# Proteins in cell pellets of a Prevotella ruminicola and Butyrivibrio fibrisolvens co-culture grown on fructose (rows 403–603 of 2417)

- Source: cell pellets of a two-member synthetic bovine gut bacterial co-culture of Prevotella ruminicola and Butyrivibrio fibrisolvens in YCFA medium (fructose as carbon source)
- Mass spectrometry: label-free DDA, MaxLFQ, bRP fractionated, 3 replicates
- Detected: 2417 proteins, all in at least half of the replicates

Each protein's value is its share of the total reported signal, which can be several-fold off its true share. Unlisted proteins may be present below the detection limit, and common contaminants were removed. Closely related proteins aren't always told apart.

| gene or accession | description | organism | share (ppm) |
| --- | --- | --- | --- |
| WP_013063391.1 | translation initiation factor IF-3 |  | 440 |
| SHI26885.1 | peptide chain release factor 2 | Butyrivibrio fibrisolvens | 440 |
| WP_013065663.1 | superoxide dismutase | Prevotella ruminicola | 440 |
| SHI72592.1 | thioredoxin reductase (NADPH) | Butyrivibrio fibrisolvens | 440 |
| SHI04344.1 | glucose-1-phosphate adenylyltransferase | Butyrivibrio fibrisolvens | 440 |
| SHH88488.1 | glutamyl-tRNA synthetase | Butyrivibrio fibrisolvens | 430 |
| SHI26907.1 | preprotein translocase subunit SecE | Butyrivibrio fibrisolvens | 430 |
| WP_013063559.1 | aspartate kinase |  | 430 |
| WP_013063733.1 | SusD/RagB family nutrient-binding outer membrane lipoprotein | Prevotella ruminicola | 430 |
| SHI39594.1 | pyruvate kinase | Butyrivibrio fibrisolvens | 430 |
| WP_013064453.1 | elongation factor P |  | 430 |
| SHI23211.1 | histidinol dehydrogenase | Butyrivibrio fibrisolvens | 430 |
| SHJ03314.1 | hypothetical protein SAMN02745229_04003 | Butyrivibrio fibrisolvens | 420 |
| SHI26914.1 | transcription antitermination protein nusG | Butyrivibrio fibrisolvens | 420 |
| WP_013065156.1 | serine--tRNA ligase |  | 420 |
| SHI26080.1 | S-ribosylhomocysteine lyase /quorum-sensing autoinducer 2 (AI-2) synthesis protein LuxS | Butyrivibrio fibrisolvens | 420 |
| SHH12756.1 | oligopeptide transport system ATP-binding protein | Butyrivibrio fibrisolvens | 420 |
| WP_013064135.1 | peptidylprolyl isomerase | Prevotella ruminicola | 420 |
| WP_013064295.1 | STAS domain-containing protein |  | 420 |
| SHI12585.1 | O-acetylhomoserine (thiol)-lyase | Butyrivibrio fibrisolvens | 420 |
| SHH03981.1 | glucose-1-phosphate adenylyltransferase | Butyrivibrio fibrisolvens | 420 |
| SHH89259.1 | putative multiple sugar transport system ATP-binding protein | Butyrivibrio fibrisolvens | 420 |
| SHI04428.1 | ribose-phosphate pyrophosphokinase | Butyrivibrio fibrisolvens | 420 |
| SHI10804.1 | glucosamine--fructose-6-phosphate aminotransferase (isomerizing) | Butyrivibrio fibrisolvens | 410 |
| WP_033149670.1 | efflux RND transporter periplasmic adaptor subunit |  | 410 |
| WP_013064364.1 | hypothetical protein |  | 410 |
| WP_013065238.1 | TonB-dependent receptor | Prevotella ruminicola | 410 |
| SHH88205.1 | dUTP pyrophosphatase | Butyrivibrio fibrisolvens | 410 |
| SHI18580.1 | multiple sugar transport system ATP-binding protein | Butyrivibrio fibrisolvens | 410 |
| SHI12701.1 | phosphoglucomutase | Butyrivibrio fibrisolvens | 410 |
| SHI20070.1 | dipeptidase | Butyrivibrio fibrisolvens | 410 |
| SHH55143.1 | TldD protein | Butyrivibrio fibrisolvens | 410 |
| WP_013063032.1 | acyl-CoA carboxylase subunit beta | Prevotella ruminicola | 400 |
| WP_041385963.1 | DUF349 domain-containing protein | Prevotella ruminicola | 400 |
| WP_013063088.1 | ribosome-associated translation inhibitor RaiA |  | 400 |
| SHI28617.1 | Phosphomannomutase | Butyrivibrio fibrisolvens | 400 |
| WP_013065441.1 | energy transducer TonB | Prevotella ruminicola | 400 |
| SHH41508.1 | hypothetical protein SAMN02745229_00384 | Butyrivibrio fibrisolvens | 400 |
| SHJ10246.1 | glutamine synthetase | Butyrivibrio fibrisolvens | 400 |
| WP_013063973.1 | 30S ribosomal protein S12 |  | 390 |
| WP_013065082.1 | DUF3127 domain-containing protein | Prevotella ruminicola | 390 |
| SHH70477.1 | Sugar (pentulose or hexulose) kinase | Butyrivibrio fibrisolvens | 390 |
| WP_013064528.1 | preprotein translocase subunit SecG |  | 390 |
| WP_013064972.1 | protein translocase subunit SecDF | Prevotella ruminicola | 390 |
| SHI53861.1 | UDP-glucose 4-epimerase | Butyrivibrio fibrisolvens | 390 |
| WP_013064397.1 | IMP dehydrogenase |  | 390 |
| WP_013063640.1 | pyruvate, phosphate dikinase | Prevotella ruminicola | 390 |
| SHI17354.1 | flagellin | Butyrivibrio fibrisolvens | 390 |
| SHI20048.1 | branched-chain amino acid transport system substrate-binding protein | Butyrivibrio fibrisolvens | 390 |
| SHH03942.1 | glucose-1-phosphate adenylyltransferase | Butyrivibrio fibrisolvens | 390 |
| WP_041385484.1 | insulinase family protein | Prevotella ruminicola | 390 |
| WP_013064074.1 | AhpC/TSA family protein |  | 390 |
| SHH12823.1 | oligopeptide transport system permease protein | Butyrivibrio fibrisolvens | 390 |
| WP_013064705.1 | hypothetical protein | Prevotella ruminicola | 390 |
| SHI32951.1 | Glycosyltransferase involved in cell wall bisynthesis | Butyrivibrio fibrisolvens | 380 |
| SHI10847.1 | Threonine dehydrogenase | Butyrivibrio fibrisolvens | 380 |
| SHI23123.1 | EDD domain protein, DegV family | Butyrivibrio fibrisolvens | 380 |
| WP_013064588.1 | SusC/RagA family TonB-linked outer membrane protein |  | 380 |
| SHH45713.1 | Multidrug efflux pump subunit AcrA (membrane-fusion protein) | Butyrivibrio fibrisolvens | 380 |
| SHI20855.1 | hypothetical protein SAMN02745229_02096 | Butyrivibrio fibrisolvens | 380 |
| WP_013064429.1 | DNA-directed RNA polymerase subunit beta' | Prevotella ruminicola | 380 |
| SHI27824.1 | Protein of unknown function | Butyrivibrio fibrisolvens | 380 |
| SHH12883.1 | oligoendopeptidase F | Butyrivibrio fibrisolvens | 380 |
| SHH13240.1 | hypothetical protein SAMN02745229_00315 | Butyrivibrio fibrisolvens | 380 |
| SHI25959.1 | 1,4-alpha-glucan branching enzyme | Butyrivibrio fibrisolvens | 380 |
| SHI56293.1 | large subunit ribosomal protein L34 | Butyrivibrio fibrisolvens | 380 |
| SHI85344.1 | Xaa-Pro aminopeptidase | Butyrivibrio fibrisolvens | 380 |
| WP_013065340.1 | 50S ribosomal protein L33 |  | 380 |
| SHI46573.1 | phosphoribosylglycinamide formyltransferase-1 | Butyrivibrio fibrisolvens | 370 |
| SHI27793.1 | aspartate-ammonia ligase | Butyrivibrio fibrisolvens | 370 |
| SHH12792.1 | oligopeptide transport system permease protein | Butyrivibrio fibrisolvens | 370 |
| SHH40870.1 | recombination protein RecA | Butyrivibrio fibrisolvens | 370 |
| WP_013063167.1 | OmpH family outer membrane protein |  | 370 |
| WP_013065548.1 | methylmalonyl-CoA mutase small subunit | Prevotella ruminicola | 370 |
| SHI20371.1 | GDPmannose 4,6-dehydratase | Butyrivibrio fibrisolvens | 370 |
| SHI98010.1 | phosphoglucosamine mutase | Butyrivibrio fibrisolvens | 370 |
| SHH46515.1 | lactaldehyde reductase | Butyrivibrio fibrisolvens | 370 |
| SHH12914.1 | phosphoglycerate mutase | Butyrivibrio fibrisolvens | 370 |
| SHI29052.1 | methionyl-tRNA synthetase | Butyrivibrio fibrisolvens | 370 |
| SHI20366.1 | GDP-L-fucose synthase | Butyrivibrio fibrisolvens | 370 |
| SHI49446.1 | 3-oxoacyl-[acyl-carrier-protein] synthase-3 | Butyrivibrio fibrisolvens | 360 |
| SHI15702.1 | Transcriptional regulator, contains XRE-family HTH domain | Butyrivibrio fibrisolvens | 360 |
| WP_013064037.1 | 4Fe-4S dicluster domain-containing protein |  | 360 |
| SHI38533.1 | zinc-ribbon domain-containing protein | Butyrivibrio fibrisolvens | 360 |
| SHH87629.1 | TldD protein | Butyrivibrio fibrisolvens | 360 |
| axeA1 | Acetylxylan esterase | Xylanibacter ruminicola | 360 |
| WP_028907532.1 | hypothetical protein |  | 360 |
| SHH66942.1 | saccharopine dehydrogenase (NAD+, L-lysine forming) | Butyrivibrio fibrisolvens | 360 |
| SHI20330.1 | hypothetical protein SAMN02745229_02035 | Butyrivibrio fibrisolvens | 360 |
| SHH88801.1 | rod shape-determining protein MreB | Butyrivibrio fibrisolvens | 360 |
| SHJ07178.1 | Nitroreductase | Butyrivibrio fibrisolvens | 360 |
| SHH93999.1 | hypothetical protein SAMN02745229_01245 | Butyrivibrio fibrisolvens | 360 |
| SHI29943.1 | asparaginyl-tRNA synthetase | Butyrivibrio fibrisolvens | 360 |
| SHH04023.1 | hypothetical protein SAMN02745229_00064 | Butyrivibrio fibrisolvens | 360 |
| SHI20810.1 | hypothetical protein SAMN02745229_02092 | Butyrivibrio fibrisolvens | 360 |
| SHI20792.1 | molecular chaperone GrpE | Butyrivibrio fibrisolvens | 350 |
| SHJ07053.1 | hypothetical protein SAMN02745229_04058 | Butyrivibrio fibrisolvens | 350 |
| WP_013063286.1 | 50S ribosomal protein L7/L12 |  | 350 |
| SHI28613.1 | xylulokinase | Butyrivibrio fibrisolvens | 350 |
| WP_013064049.1 | phosphoribosylaminoimidazolecarboxamide formyltransferase |  | 350 |
| SHI88704.1 | UDP-glucose 4-epimerase | Butyrivibrio fibrisolvens | 350 |
| SHH13877.1 | Protein of unknown function | Butyrivibrio fibrisolvens | 350 |
| SHI27749.1 | reactive intermediate/imine deaminase | Butyrivibrio fibrisolvens | 350 |
| SHI94966.1 | hypothetical protein SAMN02745229_03882 | Butyrivibrio fibrisolvens | 350 |
| SHI23062.1 | Uncharacterized spore protein YtfJ | Butyrivibrio fibrisolvens | 350 |
| SHI35976.1 | carbamate kinase | Butyrivibrio fibrisolvens | 350 |
| SHI77965.1 | F-type H+-transporting ATPase subunit alpha | Butyrivibrio fibrisolvens | 350 |
| WP_013064936.1 | co-chaperone GroES |  | 350 |
| WP_013064365.1 | DNA-directed RNA polymerase subunit alpha |  | 350 |
| SHI25986.1 | nitrogen fixation protein NifU | Butyrivibrio fibrisolvens | 340 |
| WP_013063508.1 | oxaloacetate decarboxylase | Prevotella ruminicola | 340 |
| SHH11616.1 | Nucleoside-diphosphate-sugar epimerase | Butyrivibrio fibrisolvens | 340 |
| SHH47508.1 | acetate kinase | Butyrivibrio fibrisolvens | 340 |
| WP_033150082.1 | DUF4301 family protein |  | 340 |
| WP_041385597.1 | SPOR domain-containing protein | Prevotella ruminicola | 340 |
| SHH02919.1 | dihydroxy-acid dehydratase | Butyrivibrio fibrisolvens | 340 |
| SHI80579.1 | phosphoserine phosphatase | Butyrivibrio fibrisolvens | 340 |
| SHI31303.1 | 4Fe-4S single cluster domain-containing protein | Butyrivibrio fibrisolvens | 340 |
| WP_013065068.1 | RagB/SusD family nutrient uptake outer membrane protein | Prevotella ruminicola | 330 |
| WP_013064684.1 | NADH peroxidase |  | 330 |
| SHI18369.1 | simple sugar transport system ATP-binding protein | Butyrivibrio fibrisolvens | 330 |
| SHI23010.1 | cell division protein ZapA | Butyrivibrio fibrisolvens | 330 |
| SHI29994.1 | GMP synthase (glutamine-hydrolysing) | Butyrivibrio fibrisolvens | 330 |
| CS5D02G425100.1.cds1 |  |  | 330 |
| WP_013065733.1 | lipoprotein |  | 330 |
| SHI38796.1 | dihydrofolate reductase | Butyrivibrio fibrisolvens | 330 |
| SHI82196.1 | ribose transport system substrate-binding protein | Butyrivibrio fibrisolvens | 330 |
| SHH66539.1 | gluconate 5-dehydrogenase | Butyrivibrio fibrisolvens | 330 |
| SHJ03344.1 | aspartate aminotransferase | Butyrivibrio fibrisolvens | 330 |
| SHI56425.1 | YidC/Oxa1 family membrane protein insertase | Butyrivibrio fibrisolvens | 330 |
| SHI12876.1 | ech hydrogenase subunit C | Butyrivibrio fibrisolvens | 330 |
| SHJ07141.1 | TIGR00266 family protein | Butyrivibrio fibrisolvens | 330 |
| SHI25997.1 | Uncharacterized protein family (UPF0051) | Butyrivibrio fibrisolvens | 330 |
| SHH52657.1 | 1-phosphofructokinase | Butyrivibrio fibrisolvens | 320 |
| WP_013065343.1 | peptidylprolyl isomerase |  | 320 |
| WP_013065673.1 | DUF2807 domain-containing protein | Prevotella ruminicola | 320 |
| SHI49353.1 | [acyl-carrier-protein] S-malonyltransferase | Butyrivibrio fibrisolvens | 320 |
| SHH47120.1 | large conductance mechanosensitive channel | Butyrivibrio fibrisolvens | 320 |
| SHI27777.1 | valyl-tRNA synthetase | Butyrivibrio fibrisolvens | 320 |
| SHI61799.1 | glutamate-1-semialdehyde 2,1-aminomutase | Butyrivibrio fibrisolvens | 320 |
| SHJ06027.1 | transcriptional attenuator, LytR family | Butyrivibrio fibrisolvens | 320 |
| SHI15130.1 | hypothetical protein SAMN02745229_01676 | Butyrivibrio fibrisolvens | 320 |
| SHH56885.1 | PadR family transcriptional regulator, regulatory protein PadR | Butyrivibrio fibrisolvens | 310 |
| WP_013064567.1 | glycine cleavage system protein GcvH |  | 310 |
| SHH55110.1 | PmbA protein | Butyrivibrio fibrisolvens | 310 |
| WP_013064534.1 | glucose-6-phosphate isomerase | Prevotella ruminicola | 310 |
| WP_013063324.1 | TonB-dependent receptor | Prevotella ruminicola | 310 |
| WP_013065315.1 | F0F1 ATP synthase subunit B |  | 310 |
| WP_013063221.1 | aminopeptidase P family protein | Prevotella ruminicola | 310 |
| SHI85187.1 | threonine synthase | Butyrivibrio fibrisolvens | 310 |
| SHJ00222.1 | hypothetical protein SAMN02745229_03957 | Butyrivibrio fibrisolvens | 310 |
| WP_013064300.1 | RagB/SusD family nutrient uptake outer membrane protein | Prevotella ruminicola | 310 |
| WP_049769098.1 | sigma-70 family RNA polymerase sigma factor | Prevotella ruminicola | 310 |
| WP_013065707.1 | 2,3-bisphosphoglycerate-independent phosphoglycerate mutase | Prevotella ruminicola | 310 |
| WP_013063500.1 | DUF4254 domain-containing protein |  | 310 |
| SHH13204.1 | transcription termination factor Rho | Butyrivibrio fibrisolvens | 310 |
| SHI20062.1 | D-alanine-D-alanine ligase | Butyrivibrio fibrisolvens | 310 |
| WP_013065198.1 | hypothetical protein | Prevotella ruminicola | 310 |
| SHH13764.1 | Thioredoxin reductase | Butyrivibrio fibrisolvens | 310 |
| SHI22195.1 | L-ascorbate metabolism protein UlaG, beta-lactamase superfamily | Butyrivibrio fibrisolvens | 310 |
| SHI59465.1 | Uncharacterized conserved protein YloU, alkaline shock protein (Asp23) family | Butyrivibrio fibrisolvens | 310 |
| SHI03632.1 | UDP-N-acetylglucosamine 4-epimerase | Butyrivibrio fibrisolvens | 310 |
| WP_013064641.1 | hypothetical protein | Prevotella ruminicola | 300 |
| SHI72756.1 | SseB protein N-terminal domain-containing protein | Butyrivibrio fibrisolvens | 300 |
| SHH41921.1 | hypothetical protein SAMN02745229_00397 | Butyrivibrio fibrisolvens | 300 |
| WP_013063152.1 | elongation factor G | Prevotella ruminicola | 300 |
| SHI29355.1 | Ribosomal 50S subunit-recycling heat shock protein, contains S4 domain | Butyrivibrio fibrisolvens | 300 |
| SHI15672.1 | transcriptional pleiotropic repressor | Butyrivibrio fibrisolvens | 300 |
| WP_143040162.1 | M13 family metallopeptidase | Prevotella ruminicola | 300 |
| WP_049769118.1 | hypothetical protein | Prevotella ruminicola | 300 |
| WP_033149361.1 | tetratricopeptide repeat protein |  | 300 |
| SHI77667.1 | acetolactate synthase, small subunit | Butyrivibrio fibrisolvens | 300 |
| SHI52903.1 | beta-glucosidase | Butyrivibrio fibrisolvens | 300 |
| WP_013065385.1 | glycogen/starch synthase | Prevotella ruminicola | 300 |
| SHI25359.1 | 23S rRNA (guanosine2251-2'-O)-methyltransferase | Butyrivibrio fibrisolvens | 300 |
| SHI60082.1 | hypothetical protein SAMN02745229_03342 | Butyrivibrio fibrisolvens | 300 |
| WP_013065490.1 | aminoacyl-histidine dipeptidase | Prevotella ruminicola | 300 |
| SHI38194.1 | beta-1,4-mannooligosaccharide/beta-1,4-mannosyl-N-acetylglucosamine phosphorylase | Butyrivibrio fibrisolvens | 300 |
| SHI53361.1 | F-type H+-transporting ATPase subunit c | Butyrivibrio fibrisolvens | 290 |
| WP_013065223.1 | electron transfer flavoprotein subunit alpha/FixB family protein | Prevotella ruminicola | 290 |
| CS3B02G062900.1.cds1 |  |  | 290 |
| SHH42765.1 | ACT domain-containing protein | Butyrivibrio fibrisolvens | 290 |
| SHH87911.1 | 5-methylthioadenosine/S-adenosylhomocysteine deaminase | Butyrivibrio fibrisolvens | 290 |
| WP_013064402.1 | AsnC family transcriptional regulator |  | 290 |
| WP_013065481.1 | phospho-sugar mutase |  | 290 |
| SHI18727.1 | xylulose-5-phosphate/fructose-6-phosphate phosphoketolase | Butyrivibrio fibrisolvens | 290 |
| WP_033150890.1 | cytidine deaminase |  | 290 |
| WP_080517151.1 | peptidylprolyl isomerase |  | 290 |
| SHI05094.1 | small subunit ribosomal protein S1 | Butyrivibrio fibrisolvens | 290 |
| SHI23329.1 | GTP-binding protein | Butyrivibrio fibrisolvens | 290 |
| SHI46494.1 | 5-(carboxyamino)imidazole ribonucleotide mutase | Butyrivibrio fibrisolvens | 290 |
| SHH89006.1 | cell division inhibitor SepF | Butyrivibrio fibrisolvens | 290 |
| SHJ08253.1 | acetyl-CoA C-acetyltransferase | Butyrivibrio fibrisolvens | 290 |
| SHI28945.1 | lysyl-tRNA synthetase, class 2 | Butyrivibrio fibrisolvens | 290 |
| SHI20526.1 | cell division transport system ATP-binding protein | Butyrivibrio fibrisolvens | 280 |
| WP_013064385.1 | 50S ribosomal protein L20 |  | 280 |
| SHI40302.1 | protein CcmA, bactofilin family | Butyrivibrio fibrisolvens | 280 |
| SHI18877.1 | hypothetical protein SAMN02745229_01983 | Butyrivibrio fibrisolvens | 280 |
| SHI29888.1 | hypothetical protein SAMN02745229_02857 | Butyrivibrio fibrisolvens | 280 |
| SHI13319.1 | Coenzyme PQQ synthesis protein D (PqqD) | Butyrivibrio fibrisolvens | 280 |
| SHI28575.1 | pyruvate formate lyase activating enzyme | Butyrivibrio fibrisolvens | 280 |